# RE Protein RETICULATA, chloroplastic in Arabidopsis thaliana [B9DFK5]

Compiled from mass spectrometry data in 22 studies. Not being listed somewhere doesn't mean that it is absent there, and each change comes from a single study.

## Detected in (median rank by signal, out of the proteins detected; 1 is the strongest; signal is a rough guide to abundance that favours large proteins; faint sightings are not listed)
* root [rank 2000 of 6600 (5 studies, 1500 to 2700)]
* shoot [rank 1900 of 5200 (4 studies, 1600 to 2000)]
* cultured cells [rank 1900 of 5100 (2 studies, 780 to 3000)]
* rosette [rank 1900 of 4600 (2 studies, 1600 to 2100)]
* cell suspension culture [rank 2200 of 4800 (1 study)]
* seedling [rank 2300 of 4500 (6 studies, 2000 to 4300)]
* seed [rank 3100 of 7800 (1 study)]
* whole plant [rank 2700 of 4800 (3 studies, 2000 to 4500)]
* mature pollen [rank 2600 of 3700 (1 study)]

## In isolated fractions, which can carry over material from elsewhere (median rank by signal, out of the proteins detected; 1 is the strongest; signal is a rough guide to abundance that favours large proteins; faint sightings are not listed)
* seed, polysomes [rank 1100 of 5300 (1 study)]
* chloroplasts [rank 990 of 3700 (1 study)]

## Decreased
* whole Arabidopsis thaliana plants | var1-1 mutant vs wild type, under cold stress at 12 °C | 2.3x (n=3)
* Arabidopsis thaliana Col-0 plants | carbon starvation vs control with carbon | 2.4x (n=4)